ran – GTP-binding nuclear protein Ran in Xenopus tropicalis

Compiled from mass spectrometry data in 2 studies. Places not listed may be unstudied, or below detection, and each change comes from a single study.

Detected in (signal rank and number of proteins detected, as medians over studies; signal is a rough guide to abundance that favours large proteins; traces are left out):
  toe tip with claw	no. 170 of 2100 (1 study)
  embryo	no. 290 of 1900 (1 study)
  toe tip	no. 330 of 2300 (1 study)
  back skin	no. 480 of 2100 (1 study)

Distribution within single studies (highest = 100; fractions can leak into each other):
  toe tip with claw 100, toe tip 39, back skin 28

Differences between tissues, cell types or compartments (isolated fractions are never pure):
  clawed inner toe tips vs back skin, in Xenopus tropicalis: 3.5× higher (n=3)